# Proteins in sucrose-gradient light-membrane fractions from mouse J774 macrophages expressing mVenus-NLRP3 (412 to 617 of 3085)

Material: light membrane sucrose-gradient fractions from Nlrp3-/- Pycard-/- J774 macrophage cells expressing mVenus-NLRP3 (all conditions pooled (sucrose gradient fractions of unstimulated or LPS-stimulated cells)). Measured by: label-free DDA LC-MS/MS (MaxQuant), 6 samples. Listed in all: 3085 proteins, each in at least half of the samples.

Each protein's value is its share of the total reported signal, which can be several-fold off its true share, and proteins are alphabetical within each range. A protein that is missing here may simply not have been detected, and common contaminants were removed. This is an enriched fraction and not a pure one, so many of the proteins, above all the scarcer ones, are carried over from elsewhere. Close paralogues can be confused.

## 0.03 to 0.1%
symbol	protein name	known location
Abcd1	ATP-binding cassette sub-family D member 1	peroxisome and mitochondrion
Acox3	Peroxisomal acyl-coenzyme A oxidase 3	peroxisome
Ago2	Protein argonaute-2	cytoplasm and p-body
Alox5ap	Arachidonate 5-lipoxygenase-activating protein	nucleus and endoplasmic reticulum
Anxa1	Annexin A1	nucleus and cytoplasm
Ap1b1	AP-1 complex subunit beta-1	cytoplasmic vesicle and clathrin-coated vesicle membrane
Api5	Apoptosis inhibitor 5	nucleus and cytoplasm
Arcn1	Coatomer subunit delta	cytoplasm and Golgi
Atp13a1	Endoplasmic reticulum transmembrane helix translocase	endoplasmic reticulum
Bri3bp	BRI3-binding protein	mitochondrion
Bub3	Mitotic checkpoint protein BUB3	nucleus and chromosome
Bysl	Bystin	cytoplasm and nucleus
Bzw1	eIF5-mimic protein 2	
Cd180	CD180 antigen	cell membrane
Ckap5	Cytoskeleton-associated protein 5	cytoplasm and cytoskeleton
Clic4	Chloride intracellular channel protein 4	cytoplasm and cytoskeleton
Copg2	Coatomer subunit gamma-2	cytoplasm and cytosol
Cyp51a1	Lanosterol 14-alpha demethylase	endoplasmic reticulum and microsome membrane
Dctn1	Dynactin subunit 1	cytoplasm and cytoskeleton
Ddx39a	ATP-dependent RNA helicase DDX39A	nucleus and cytoplasm
Dnaja1	DnaJ homolog subfamily A member 1	membrane and cytoplasm
Dnmt1	DNA (cytosine-5)-methyltransferase 1	nucleus and cytoplasm
Dock1	Dedicator of cytokinesis protein 1	cytoplasm and membrane
Dock8	Dedicator of cytokinesis protein 8	cytoplasm and cell membrane
Ecpas	Proteasome adapter and scaffold protein ECM29	endoplasmic reticulum and endosome
Eef1e1	Eukaryotic translation elongation factor 1 epsilon-1	cytoplasm and nucleus
Eftud2	116 kDa U5 small nuclear ribonucleoprotein component	nucleus
Ehd4	EH domain-containing protein 4	early endosome membrane and recycling endosome membrane
Erp44	Endoplasmic reticulum resident protein 44	endoplasmic reticulum
Fads1	Acyl-CoA (8-3)-desaturase	endoplasmic reticulum and mitochondrion
Fasn	Fatty acid synthase	cytoplasm and melanosome
Fen1	Flap endonuclease 1	nucleus and nucleolus
Fermt3	Fermitin family homolog 3	cell projection and podosome
Flna	Filamin-A	cytoplasm and cell cortex
Fubp3	Far upstream element (FUSE) binding protein 3	
Glud1	Glutamate dehydrogenase 1, mitochondrial	mitochondrion and endoplasmic reticulum
H1-2	Histone H1.2	nucleus and chromosome
H2-L	H-2 class I histocompatibility antigen, L-D alpha chain	membrane
Hexb	Beta-hexosaminidase subunit beta	lysosome and cytoplasmic vesicle
Hnrnpll	Heterogeneous nuclear ribonucleoprotein L-like	
Hsp90aa1	Heat shock protein HSP 90-alpha	nucleus and cytoplasm
Itgb2	Integrin beta-2	cell membrane and membrane raft
Khdrbs1	KH domain-containing, RNA-binding, signal transduction-associated protein 1	nucleus and cytoplasm
Matr3	Matrin-3	nucleus
Msr1	Macrophage scavenger receptor types I and II	membrane
Myof	Myoferlin	cell membrane and nucleus
Nckap1l	Nck-associated protein 1-like	membrane and cytoplasm
Nes	Nestin	
Niban1	Protein Niban 1	cytoplasm and membrane
Nob1	RNA-binding protein NOB1	nucleus
Pabpc4	Polyadenylate-binding protein	
Pak1ip1	p21-activated protein kinase-interacting protein 1	nucleus and nucleolus
Pdap1	28 kDa heat- and acid-stable phosphoprotein	
Phb1	Prohibitin 1	mitochondrion and nucleus
Picalm	Phosphatidylinositol-binding clathrin assembly protein	cell membrane and membrane
Pla2g4a	Cytosolic phospholipase A2	cytoplasm and Golgi
Pon2	Serum paraoxonase/arylesterase 2	membrane
Ppp2r1a	Serine/threonine-protein phosphatase 2A 65 kDa regulatory subunit A alpha isoform	cytoplasm and nucleus
Prdx1	Peroxiredoxin-1	cytoplasm
Psap	Prosaposin	secreted and lysosome
Psmc3	26S proteasome regulatory subunit 6A	cytoplasm and nucleus
Psmd12	26S proteasome non-ATPase regulatory subunit 12	
Psmd3	26S proteasome non-ATPase regulatory subunit 3	
Rab2a/Rab2b	Ras-related protein Rab-2A	endoplasmic reticulum and melanosome
Rcn2	Reticulocalbin-2	endoplasmic reticulum
Rpl29	Large ribosomal subunit protein eL29	cytoplasm
Rpl36	Large ribosomal subunit protein eL36	cytoplasm and cytosol
Rplp1	Large ribosomal subunit protein P1	
Rps29	Small ribosomal subunit protein uS14	cytoplasm and cytosol
Rtn1	Reticulon-1	endoplasmic reticulum and Golgi
Ruvbl1	RuvB-like 1	nucleus and nucleoplasm
S100a10	Protein S100-A10	
Sacm1l	Phosphatidylinositol-3-phosphatase SAC1	endoplasmic reticulum and Golgi
Scamp2	Secretory carrier-associated membrane protein 2	Golgi and recycling endosome membrane
Sdcbp	Syntenin-1	cell junction and focal adhesion
Sdf2l1	Stromal cell-derived factor 2-like protein 1	endoplasmic reticulum
Smchd1	Structural maintenance of chromosomes flexible hinge domain-containing protein 1	chromosome
Snrpa	U1 small nuclear ribonucleoprotein A	nucleus
Snx2	Sorting nexin-2	early endosome membrane and cell projection
Srpra	Signal recognition particle receptor subunit alpha	endoplasmic reticulum
Srprb	Signal recognition particle receptor subunit beta	endoplasmic reticulum
Srrt	Serrate RNA effector molecule homolog	nucleus and nucleoplasm
Srsf1	Serine/arginine-rich splicing factor 1	cytoplasm and nucleus
Srsf3	Serine/arginine-rich splicing factor 3	nucleus and cytoplasm
Tap1	Antigen peptide transporter 1	endoplasmic reticulum
Tardbp	TAR DNA-binding protein 43	nucleus and cytoplasm
Tcerg1	Transcription elongation regulator 1	nucleus
Tcirg1	V-type proton ATPase subunit a	
Tfrc	Transferrin receptor protein 1	cell membrane and melanosome
Tln1	Talin-1	cell projection and ruffle membrane
Tlr13	Toll-like receptor 13	endosome membrane
Tmed10	Transmembrane emp24 domain-containing protein 10	endoplasmic reticulum and Golgi
Trmt2a	tRNA (uracil-5-)-methyltransferase homolog A	cytoplasm and cytosol
Ubap2	Ubiquitin-associated protein 2	nucleus and chromosome
Usp10	Ubiquitin carboxyl-terminal hydrolase 10	cytoplasm and nucleus
Vps35	Vacuolar protein sorting-associated protein 35	cytoplasm and membrane
Wdr11	WD repeat-containing protein 11	cytoplasm and cytoskeleton
Ythdf2	YTH domain-containing family protein 2	cytoplasm and cytosol
Zmpste24	CAAX prenyl protease 1 homolog	endoplasmic reticulum and nucleus

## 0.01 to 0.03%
gene	protein	known location
Acsl1	Long-chain-fatty-acid--CoA ligase 1	mitochondrion and peroxisome
Acsl5	Long-chain-fatty-acid--CoA ligase 5	mitochondrion and endoplasmic reticulum
Actr1a	Alpha-centractin	cytoplasm and cytoskeleton
Adam17	Disintegrin and metalloproteinase domain-containing protein 17	cell membrane and secreted
Alyref	THO complex subunit 4	nucleus and cytoplasm
Anpep	Aminopeptidase N	cell membrane
Ap2a1	AP-2 complex subunit alpha-1	cell membrane and membrane
Ap2b1	AP-2 complex subunit beta	cell membrane and membrane
Apmap	Adipocyte plasma membrane-associated protein	membrane
Apobec1	C->U-editing enzyme APOBEC-1	cytoplasm and nucleus
Arhgef1	Rho guanine nucleotide exchange factor 1	cytoplasm and membrane
Arrb2	Beta-arrestin-2	cytoplasm and nucleus
Ascc3	Activating signal cointegrator 1 complex subunit 3	nucleus and cytoplasm
Atp1b3	Sodium/potassium-transporting ATPase subunit beta-3	apical cell membrane and basolateral cell membrane
Atp6v1a	V-type proton ATPase catalytic subunit A	cytoplasm and cytosol
Atp6v1b2	V-type proton ATPase subunit B, brain isoform	apical cell membrane and melanosome
B2m	Beta-2-microglobulin	secreted
Bcap31	B-cell receptor-associated protein 31	endoplasmic reticulum
Capzb	F-actin-capping protein subunit beta	cytoplasm and cytoskeleton
Cdc42	Cell division control protein 42 homolog	cell membrane and midbody
Cdc5l	Cell division cycle 5-like protein	nucleus and cytoplasm
Ckap4	Cytoskeleton-associated protein 4	endoplasmic reticulum and cell membrane
Clic1	Chloride intracellular channel protein 1	nucleus and cytoplasm
Clta	Clathrin light chain A	cytoplasmic vesicle membrane and membrane
Colgalt1	Procollagen galactosyltransferase 1	endoplasmic reticulum
Dab2	Disabled homolog 2	cytoplasmic vesicle and clathrin-coated vesicle membrane
Dhx36	ATP-dependent DNA/RNA helicase DHX36	nucleus and cytoplasm
Dis3	Exosome complex exonuclease RRP44	cytoplasm and nucleus
Dnm2	Dynamin-2	cytoplasm and cytoskeleton
Dync1li1	Cytoplasmic dynein 1 light intermediate chain 1	cytoplasm and chromosome
Edf1	Endothelial differentiation-related factor 1	cytoplasm and nucleus
Eif2b2	Translation initiation factor eIF2B subunit beta	cytoplasm and cytosol
Eif2b3	Translation initiation factor eIF2B subunit gamma	
Eif2b5	Translation initiation factor eIF2B subunit epsilon	cytoplasm and cytosol
Eif4a2	Eukaryotic initiation factor 4A-II	
Emc8	ER membrane protein complex subunit 8	endoplasmic reticulum
Eno1	Alpha-enolase	cytoplasm and cell membrane
Ewsr1	RNA-binding protein EWS	nucleus and cytoplasm
FAM120A	Constitutive coactivator of PPAR-gamma-like protein 1	cytoplasm and cell membrane
Helz2	3'-5' exoribonuclease HELZ2	cytoplasm
Hnrnpf	Heterogeneous nuclear ribonucleoprotein F	nucleus and nucleoplasm
Hsd17b11	Estradiol 17-beta-dehydrogenase 11	endoplasmic reticulum and lipid droplet
Impdh2	Inosine-5'-monophosphate dehydrogenase 2	cytoplasm and nucleus
Ipo5	Importin-5	cytoplasm and nucleus
Itpr3	Inositol 1,4,5-trisphosphate-gated calcium channel ITPR3	endoplasmic reticulum and cytoplasmic vesicle
Lamp1	Lysosome-associated membrane glycoprotein 1	lysosome and endosome membrane
Lamp2	Lysosome-associated membrane glycoprotein 2	lysosome and endosome membrane
Lman2	Vesicular integral-membrane protein VIP36	Golgi
Ltn1	E3 ubiquitin-protein ligase listerin	cytoplasm and cytosol
Magohb/Magoh	Protein mago nashi homolog 2	nucleus
Man2b1	Lysosomal alpha-mannosidase	lysosome
Metap2	Methionine aminopeptidase 2	cytoplasm
Mlec	Malectin	endoplasmic reticulum
Myo1c	Unconventional myosin-Ic	cytoplasm and nucleus
Naa20	N-alpha-acetyltransferase 20	cytoplasm and nucleus
Ncf2	Neutrophil cytosol factor 2	cytoplasm
Nudt21	Cleavage and polyadenylation specificity factor subunit 5	nucleus and cytoplasm
Oas1a	2'-5'-oligoadenylate synthase 1A	cytoplasm and mitochondrion
Otud4	OTU domain-containing protein 4	cytoplasm and nucleus
Parp1	Poly [ADP-ribose] polymerase 1	chromosome and nucleus
Pds5a	Sister chromatid cohesion protein PDS5 homolog A	nucleus
Pex11b	Peroxisomal membrane protein 11B	peroxisome
Phb2	Prohibitin-2	mitochondrion and cytoplasm
Pigs	GPI-anchor transamidase component PIGS	endoplasmic reticulum
Plod3	Multifunctional procollagen lysine hydroxylase and glycosyltransferase LH3	rough endoplasmic reticulum and endoplasmic reticulum
Ppp1ca	Serine/threonine-protein phosphatase PP1-alpha catalytic subunit	cytoplasm and nucleus
Prps2	Ribose-phosphate pyrophosphokinase 2	
Psma5	Proteasome subunit alpha type-5	cytoplasm and nucleus
Psmd4	26S proteasome non-ATPase regulatory subunit 4	
Psmd8	26S proteasome non-ATPase regulatory subunit 8	
Ptpn1	Tyrosine-protein phosphatase non-receptor type 1	endoplasmic reticulum
Rab10	Ras-related protein Rab-10	cytoplasmic vesicle membrane and Golgi
Rab6a	Ras-related protein Rab-6A	Golgi and cytoplasmic vesicle
Rbbp4	Histone-binding protein RBBP4	nucleus and chromosome
Retsat	All-trans-retinol 13,14-reductase	endoplasmic reticulum
Rpa1	Replication protein A 70 kDa DNA-binding subunit	nucleus and pml body
Rpl38	Large ribosomal subunit protein eL38	cytoplasm
Safb2	Scaffold attachment factor B2	cytoplasm and nucleus
Scd2/Scd3/Scd1	Stearoyl-CoA desaturase 2	endoplasmic reticulum and microsome membrane
Sec11c	Signal peptidase complex catalytic subunit SEC11C	endoplasmic reticulum
Sf3a1	Splicing factor 3A subunit 1	nucleus
Sf3b2	Splicing factor 3B subunit 2	nucleus
Smg1	Serine/threonine-protein kinase SMG1	nucleus and cytoplasm
Smu1	WD40 repeat-containing protein SMU1	cytoplasm and nucleus
Snrnp40	U5 small nuclear ribonucleoprotein 40 kDa protein	nucleus
Snrnp70	U1 small nuclear ribonucleoprotein 70 kDa	nucleus and nucleoplasm
Snrpa1	U2 small nuclear ribonucleoprotein A'	nucleus
Snx5	Sorting nexin-5	endosome and early endosome
Snx9	Sorting nexin-9	cytoplasmic vesicle membrane and cell membrane
Srp68	Signal recognition particle subunit SRP68	cytoplasm and nucleus
Srsf2	Serine/arginine-rich splicing factor 2	nucleus and nucleoplasm
Ssr1	Translocon-associated protein subunit alpha	endoplasmic reticulum
Stom	Stomatin	cell membrane and cytoplasm
Sympk	Symplekin	cytoplasm and cytoskeleton
Tmx1	Thioredoxin-related transmembrane protein 1	endoplasmic reticulum and mitochondrion
Trim28	Transcription intermediary factor 1-beta	nucleus
Tubgcp2	Gamma-tubulin complex component 2	cytoplasm and cytoskeleton
Txndc12	Thioredoxin domain-containing protein 12	endoplasmic reticulum
U2af2	Splicing factor U2AF 65 kDa subunit	nucleus
Uchl5	Ubiquitin carboxyl-terminal hydrolase isozyme L5	cytoplasm and nucleus
Usp39	Ubiquitin carboxyl-terminal hydrolase 39	nucleus
Vac14	Protein VAC14 homolog	endosome membrane and microsome membrane
Vamp8	Vesicle-associated membrane protein 8	lysosome and late endosome membrane
Vapb	Vesicle-associated membrane protein-associated protein B	endoplasmic reticulum
Vma21	Vacuolar ATPase assembly integral membrane protein Vma21	endoplasmic reticulum and cytoplasmic vesicle
Ybx3	Y-box-binding protein 3	cytoplasm and nucleus
Ythdf3	YTH domain-containing family protein 3	cytoplasm and cytosol